Title: Caenorhabditis elegans rpl-4 (Large ribosomal subunit protein uL4)

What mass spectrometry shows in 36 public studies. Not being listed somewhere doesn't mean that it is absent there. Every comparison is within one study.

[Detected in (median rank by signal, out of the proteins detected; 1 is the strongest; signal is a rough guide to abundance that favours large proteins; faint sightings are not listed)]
larva | #9 of 3300 (1 study)
whole worm | #8 of 1400 (1 study)
L4 larva | #14 of 3800 (2 studies, 13 to 14)
gonad | #12 of 2500 (1 study)
embryo | #12 of 1900 (1 study)
intestine | #18 of 2100 (1 study)
adult worm | #20 of 2100 (1 study)
whole animal | #32 of 4700 (4 studies, 11 to 70)
whole organism | #34 of 4100 (6 studies, 14 to 81)
whole body | #42 of 4700 (11 studies, middle half 26 to 80)
young adult | #36 of 3000 (4 studies, 23 to 44)
germline | #21 of 720 (1 study)
gravid adult | #52 of 3400 (1 study)
whole body (Caenorhabditis elegans with Salmonella enterica) | #30 of 320 (1 study)
dauer larva | #120 of 3100 (1 study)

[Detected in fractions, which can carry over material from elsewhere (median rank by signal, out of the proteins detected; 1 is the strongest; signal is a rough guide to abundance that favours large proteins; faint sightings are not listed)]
whole animal, polysomes | #8 of 2900 (1 study)
whole animal, insoluble fraction | #14 of 3900 (1 study)
L4 larva, mitochondria | #26 of 5900 (1 study)
whole-animal lysate, soluble fraction | #46 of 4000 (1 study)
whole-animal lysate, insoluble fraction | #45 of 2700 (1 study)
larva, soluble fraction | #39 of 790 (1 study)

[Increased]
L3 larvae (exiting dauer) vs dauer larvae — whole daf-2(e1370) mutant Caenorhabditis elegans larvae — 7.5x (n=3)
added Hsp16.2 vs no added chaperone — insoluble fraction of lysate from non-synchronized hsp-17 deletion Caenorhabditis elegans heated at 37 °C — 4.3x (n=4)

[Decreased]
adult day 10 vs adult day 1 — single whole adult Caenorhabditis elegans worms — 3.3x (n=10)
adult day 5 vs adult day 1 — single whole adult Caenorhabditis elegans worms — 3.1x (n=11)
added Hsp17 vs no added chaperone — soluble fraction of lysate from non-synchronized hsp-17 deletion Caenorhabditis elegans heated at 37 °C — 1.6x (n=4)
day 5 vs day 1 of adulthood, wild type — whole adult C. elegans worms — 1.6x (n=4)
tif-1A RNAi vs control RNAi at adult day 12 — whole adult Caenorhabditis elegans worms fed E. coli HT115 — 1.9x (n=5)
adult day 12 vs adult day 2, both control RNAi — whole adult Caenorhabditis elegans worms fed E. coli HT115 — 1.7x (n=5)

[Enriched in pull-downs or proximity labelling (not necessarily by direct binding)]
SUT-1::GFP pull-down vs control beads, RNase-treated extract — anti-GFP pull-downs from RNase-treated embryo extracts of C. elegans expressing SUT-1::GFP — 16x (n=3)